# Zymomonas mobilis ZMO0325 (Beta-barrel assembly complex subunit BamF)

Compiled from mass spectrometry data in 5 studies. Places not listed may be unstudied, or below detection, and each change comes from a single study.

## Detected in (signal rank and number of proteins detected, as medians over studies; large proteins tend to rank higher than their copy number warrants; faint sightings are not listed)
* cultured cells: #660 of 1600 (3 studies, 580 to 960)

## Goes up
* minimal vs rich medium, anaerobic, growth phase — Zymomonas mobilis ZM4 cells grown in minimal medium with glucose vs Zymomonas mobilis ZM4 cells grown in rich medium with glucose — 2.9x (n=3)
* 0.15 M isobutanol vs untreated minimal medium — Zymomonas mobilis ZM4 cultures grown anaerobically — 1.5x (n=4)

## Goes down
* sucrose-adapted growth vs glucose growth — cell pellets of Zymomonas mobilis ZM4 expressing Caulobacter crescentus glycosyl hydrolase GH3 — 1.7x (n=3)